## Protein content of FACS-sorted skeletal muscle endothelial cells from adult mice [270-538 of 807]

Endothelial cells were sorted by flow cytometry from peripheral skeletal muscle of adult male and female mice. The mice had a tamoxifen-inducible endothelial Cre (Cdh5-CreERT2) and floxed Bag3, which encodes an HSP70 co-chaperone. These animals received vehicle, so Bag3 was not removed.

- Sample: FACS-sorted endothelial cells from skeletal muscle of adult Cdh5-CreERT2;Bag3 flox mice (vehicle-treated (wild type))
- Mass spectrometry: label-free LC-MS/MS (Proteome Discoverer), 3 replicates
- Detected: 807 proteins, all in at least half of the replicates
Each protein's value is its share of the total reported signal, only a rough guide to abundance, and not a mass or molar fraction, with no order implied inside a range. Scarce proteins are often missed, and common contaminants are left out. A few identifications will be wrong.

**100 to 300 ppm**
3-ketoacyl-CoA thiolase, mitochondrial (Acaa2); Medium-chain specific acyl-CoA dehydrogenase, mitochondrial (Acadm); Acetyl-CoA acetyltransferase, mitochondrial (Acat1); Acyl-coenzyme A thioesterase 9, mitochondrial (Acot9); Actin-related protein 2 (Actr2); Adhesion G protein-coupled receptor F5 (Adgrf5); Aldehyde dehydrogenase (Aldh3a2); Methylmalonate-semialdehyde/malonate-semialdehyde dehydrogenase [acylating], mitochondrial (Aldh6a1); Acidic leucine-rich nuclear phosphoprotein 32 family member A (Anp32a); Annexin A1 (Anxa1); Annexin A11 (Anxa11); Annexin A4 (Anxa4); Apolipoprotein B-100 (Apob); Actin-related protein 2/3 complex subunit 2 (Arpc2); Actin-related protein 2/3 complex subunit 4 (Arpc4).
Actin-related protein 2/3 complex subunit 5 (Arpc5); Plasma membrane calcium-transporting ATPase 1 (Atp2b1); ATP synthase peripheral stalk subunit OSCP, mitochondrial (Atp5po); Barrier-to-autointegration factor (Banf1); Complement C3 (C3); Carbonic anhydrase 3 (Ca3); Adenylyl cyclase-associated protein 1 (Cap1); Calpain-2 catalytic subunit (Capn2); Calpain small subunit 1 (Capns1); F-actin-capping protein subunit beta (Capzb); Calsequestrin-1 (Casq1); T-complex protein 1 subunit beta (Cct2); T-complex protein 1 subunit zeta (Cct6a); Leukocyte surface antigen CD47 (Cd47); Cell division control protein 42 homolog (Cdc42).
Chloride intracellular channel protein 1 (Clic1); Chloride intracellular channel protein (Clic5); Collagen alpha-1(VI) chain (Col6a1); Coronin-1C (Coro1c); Copine-1 (Cpne1); Catenin delta 1 (Ctnnd1); Cytochrome b5 type B (Cyb5b); Cytoplasmic FMR1-interacting protein 1 (Cyfip1); N(G),N(G)-dimethylarginine dimethylaminohydrolase 1 (Ddah1); Dolichyl-diphosphooligosaccharide--protein glycosyltransferase 48 kDa subunit (Ddost); ATP-dependent RNA helicase DDX3X (Ddx3x); 2,4-dienoyl-CoA reductase [(3E)-enoyl-CoA-producing], mitochondrial (Decr1); Dihydrolipoyl dehydrogenase, mitochondrial (Dld); dynamin GTPase (Dnm2); Dihydropyrimidinase-like 3 (Dpysl3).
Cytoplasmic dynein 1 intermediate chain 2 (Dync1i2); Elongation factor 1-beta (Eef1b); Elongation factor 1-gamma (Eef1g); 116 kDa U5 small nuclear ribonucleoprotein component (Eftud2); Eukaryotic initiation factor 4A-I (Eif4a1); Eukaryotic initiation factor 4A-III (Eif4a3l2); Eukaryotic translation initiation factor 5A-1 (Eif5a); ELAV-like protein 1 (Elavl1); Enhancer of rudimentary homolog (Erh); Endoplasmic reticulum resident protein 44 (Erp44); Extended synaptotagmin-1 (Esyt1); Electron transfer flavoprotein subunit alpha, mitochondrial (Etfa); Fumarate hydratase, mitochondrial (Fh); Dimethylaniline monooxygenase [N-oxide-forming] 2 (Fmo2); RNA-binding protein FUS (Fus).
GTPase IMAP family member 4 (Gimap4); Guanine nucleotide-binding protein G(q) subunit alpha (Gnaq); Guanine nucleotide-binding protein G(s) subunit alpha isoforms XLas (Gnas); Glycerol-3-phosphate dehydrogenase (Gpd2); Gasdermin-A (Gsdma); GTPase, very large interferon inducible 1 (Gvin1); Hydroxyacyl-coenzyme A dehydrogenase, mitochondrial (Hadh); Histidine--tRNA ligase, cytoplasmic (Hars1); Heterogeneous nuclear ribonucleoprotein A0 (Hnrnpa0); Heterogeneous nuclear ribonucleoprotein F (Hnrnpf); Heterochromatin protein 1-binding protein 3 (Hp1bp3); Hippocalcin-like protein 1 (Hpcal1); Heat shock protein HSP 90-alpha (Hsp90aa1); Heat shock 70 kDa protein 1B (Hspa1b); Stress-70 protein, mitochondrial (Hspa9).
10 kDa heat shock protein, mitochondrial (Hspe1); Isocitrate dehydrogenase (Idh3a); Scaffold protein ILK (Ilk); Far upstream element-binding protein 2 (Khsrp); Laminin subunit alpha-5 (Lama5); Laminin subunit beta-2 (Lamb2); Laminin, gamma 1 (Lamc1); Delta(14)-sterol reductase LBR (Lbr); Plastin-2 (Lcp1); Leucine-rich repeat-containing protein 59 (Lrrc59); Tyrosine-protein kinase Lyn (Lyn); Core histone macro-H2A.2 (Macroh2a2); Mitogen-activated protein kinase 3 (Mapk3); Malate dehydrogenase (Mdh1); NADP-dependent malic enzyme (Me1).
Methyl-CpG-binding protein 2 (Mecp2); Major vault protein (Mvp); Myosin-14 (Myh14); Myosin-7 (Myh7); Myosin regulatory light polypeptide 9 (Myl9); Myosin light chain kinase, smooth muscle (Mylk); Myo1b protein (Myo1b); NADH-ubiquinone oxidoreductase 75 kDa subunit, mitochondrial (Ndufs1); Nitric oxide synthase 3 (Nos3); Puromycin-sensitive aminopeptidase (Npepps); Nucleophosmin (Npm1); NP_001185927; GTPase NRas (Nras); Nucleobindin-1 (Nucb1); Nuclear mitotic apparatus protein 1 (Numa1).
Beta-parvin (Parvb); Poly(rC)-binding protein 1 (Pcbp1); Pyruvate dehydrogenase E1 component subunit alpha, somatic form, mitochondrial (Pdha1); Pyruvate dehydrogenase E1 component subunit beta, mitochondrial (Pdhb); Protein disulfide-isomerase A4 (Pdia4); Membrane-associated progesterone receptor component 1 (Pgrmc1); Prohibitin 1 (Phb1); Plastin-3 (Pls3); Protein phosphatase 1F (Ppm1f); Serine/threonine-protein phosphatase 2A 65 kDa regulatory subunit A alpha isoform (Ppp2r1a); Peroxiredoxin-5, mitochondrial (Prdx5); Peroxiredoxin-6 (Prdx6); Pre-mRNA-processing-splicing factor 8 (Prpf8); Proteasome subunit alpha type-1 (Psma1); Proteasome subunit alpha type-2 (Psma2).
Proteasome subunit beta type-1 (Psmb1); Transcriptional activator protein Pur-alpha (Pura); Ras-related protein Rab-5C (Rab5c); Ras-related protein Rab-8B (Rab8b); RNA-binding protein Raly (Raly); Histone-binding protein RBBP4 (Rbbp4); Radixin (Rdx); Large ribosomal subunit protein uL1 (Rpl10a); Large ribosomal subunit protein uL5 (Rpl11); Large ribosomal subunit protein eL13 (Rpl13); Large ribosomal subunit protein eL14 (Rpl14); Large ribosomal subunit protein uL24 (Rpl26); Large ribosomal subunit protein eL27 (Rpl27); Large ribosomal subunit protein uL3 (Rpl3); Large ribosomal subunit protein uL4 (Rpl4).
Large ribosomal subunit protein uL6 (Rpl9-ps6); Large ribosomal subunit protein uL10 (Rplp0); Small ribosomal subunit protein uS15 (Rps13); Small ribosomal subunit protein uS8 (Rps15a); Small ribosomal subunit protein uS9 (Rps16); Small ribosomal subunit protein uS13 (Rps18-ps6); Small ribosomal subunit protein eS19 (Rps19); Small ribosomal subunit protein eS25 (Rps25); Small ribosomal subunit protein eS4 (Rps4x); Ras-related protein R-Ras (Rras); RuvB-like 1 (Ruvbl1); Protein S100-A10 (S100a10); Protein S100-A13 (S100a13); Lysosome membrane protein 2 (Scarb2); Septin-9 (Septin9).
Pigment epithelium-derived factor (Serpinf1); SH3 and multiple ankyrin repeat domains protein 3 (Shank3); Electrogenic aspartate/glutamate antiporter SLC25A12, mitochondrial (Slc25a12); ADP/ATP translocase 2 (Slc25a5); Solute carrier organic anion transporter family member 2A1 (Slco2a1); SWI/SNF complex subunit SMARCC2 (Smarcc2); U5 small nuclear ribonucleoprotein 200 kDa helicase (Snrnp200); Small nuclear ribonucleoprotein Sm D2 (Snrpd2); Lupus La protein homolog (Ssb); Translocon-associated protein subunit alpha (Ssr1); Succinate--CoA ligase [ADP-forming] subunit beta, mitochondrial (Sucla2); SUN domain-containing protein 1 (Sun1); Synaptotagmin binding, cytoplasmic RNA interacting protein (Syncrip); Transgelin-2 (Tagln2); Tapasin (Tapbp).
Serotransferrin (Tf); Transketolase (Tkt); Voltage-gated monoatomic cation channel TMEM109 (Tmem109); Transmembrane protein 43 (Tmem43); Tropomodulin-3 (Tmod3); Troponin C, skeletal muscle (Tnnc2); Tropomyosin alpha-1 chain (Tpm1); Tubulin beta-2A chain (Tubb2a); Elongation factor Tu, mitochondrial (Tufm); Splicing factor U2AF 65 kDa subunit (U2af2); Ubiquitin-like modifier-activating enzyme 1 (Uba1); Cytochrome b-c1 complex subunit 7 (Uqcrb); Utrophin (Utrn); Vesicle-associated membrane protein 3 (Vamp3); Tryptophan--tRNA ligase, cytoplasmic (Wars1).
Y-box-binding protein 3 (Ybx3); 14-3-3 protein beta/alpha (Ywhab); 14-3-3 protein theta (Ywhaq).

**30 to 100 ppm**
Broad substrate specificity ATP-binding cassette transporter ABCG2 (Abcg2); Acyl-coenzyme A thioesterase 2, mitochondrial (Acot2); Long-chain-fatty-acid--CoA ligase (Acsl1); Alpha-centractin (Actr1a); THO complex subunit 4 (Alyref); AP-2 complex subunit alpha-2 (Ap2a2); AP complex subunit beta (Ap2b1); ATP synthase peripheral stalk subunit b, mitochondrial (Atp5pb); ATP synthase peripheral stalk subunit d, mitochondrial (Atp5pd); ATP synthase peripheral stalk subunit F6, mitochondrial (Atp5pf); Complement component 1 Q subcomponent-binding protein, mitochondrial (C1qbp); Calcium/calmodulin-dependent protein kinase type II subunit delta (Camk2d); Calsequestrin (Casq2); T-complex protein 1 subunit theta (Cct8); Creatine kinase B-type (Ckb); UMP-CMP kinase 2, mitochondrial (Cmpk2); 2',3'-cyclic-nucleotide 3'-phosphodiesterase (Cnp); Cytochrome c oxidase subunit 5A, mitochondrial (Cox5a); Dynactin subunit 1 (Dctn1); Putative hydrolase DDAH2 (Ddah2); RNA helicase (Ddx23); Desmin (Des).
ATP-dependent RNA helicase DHX15 (Dhx15); Dual specificity protein phosphatase (Dusp3); Band 4.1-like protein 2 (Epb41l2); rRNA 2'-O-methyltransferase fibrillarin (Fbl); Neutral alpha-glucosidase AB (Ganab); Rab GDP dissociation inhibitor alpha (Gdi1); Large ribosomal subunit protein uL13 (Gm45713); Guanine nucleotide-binding protein subunit alpha-11 (Gna11); Histone H1.3 (H1-3); Heterogeneous nuclear ribonucleoprotein D-like (Hnrnpdl); Heterogeneous nuclear ribonucleoprotein U-like protein 2 (Hnrnpul2); Isocitrate dehydrogenase (Idh3b); Isocitrate dehydrogenase [NAD] subunit gamma 1, mitochondrial (Idh3g); Ubiquitin-like protein ISG15 (Isg15); KH domain-containing, RNA-binding, signal transduction-associated protein 1 (Khdrbs1); Kinesin-1 heavy chain (Kif5b); Lysosome-associated membrane glycoprotein 2 (Lamp2); Protein ERGIC-53 (Lman1); Amine oxidase [flavin-containing] A (Maoa); Metastasis-associated protein MTA2 (Mta2); NADH dehydrogenase [ubiquinone] iron-sulfur protein 3, mitochondrial (Ndufs3); NADH dehydrogenase [ubiquinone] iron-sulfur protein 5 (Ndufs5).
Neurofilament medium polypeptide (Nefm); Non-POU domain-containing octamer-binding protein (Nono); Programmed cell death 6-interacting protein (Pdcd6ip); ENH isoform 1e (Pdlim5); Phosphatidylethanolamine-binding protein 1 (Pebp1); Profilin-1 (Pfn1); Phosphopentomutase (Pgm2); Prohibitin-2 (Phb2); Serum paraoxonase/arylesterase 2 (Pon2); Pre-mRNA processing factor 40A (Prpf40a); 26S proteasome non-ATPase regulatory subunit 2 (Psmd2); Paxillin (Pxn); Ras-related protein Rab-14 (Rab14); Ras-related protein Rab-2A (Rab2a); Small ribosomal subunit protein RACK1 (Rack1); RNA-binding protein 14 (Rbm14); Large ribosomal subunit protein eL22 (Rpl22); Large ribosomal subunit protein uL23 (Rpl23a); Large ribosomal subunit protein eL24 (Rpl24); Large ribosomal subunit protein eL38 (Rpl38); Small ribosomal subunit protein eS10 (Rps10); Small ribosomal subunit protein eS24 (Rps24).
Small ribosomal subunit protein eS7 (Rps7); Reticulon-4 (Rtn4); Protein S100-A4 (S100a4); Septin-4 (Septin4); Septin-8 (Septin8); Splicing factor 3b, subunit 1 (Sf3b1); Sideroflexin-3 (Sfxn3); Band 3 anion transport protein (Slc4a1); Sorting nexin-1 (Snx1); Superoxide dismutase [Mn], mitochondrial (Sod2); Vinexin (Sorbs3); Sarcalumenin (Srl); Hsc70-interacting protein (St13); Transgelin (Tagln); DNA topoisomerase 1 (Top1); Titin (Ttn); Tubulin alpha chain (Tuba4a); WD repeat-containing protein 1 (Wdr1); 14-3-3 protein gamma (Ywhag); 14-3-3 protein eta (Ywhah).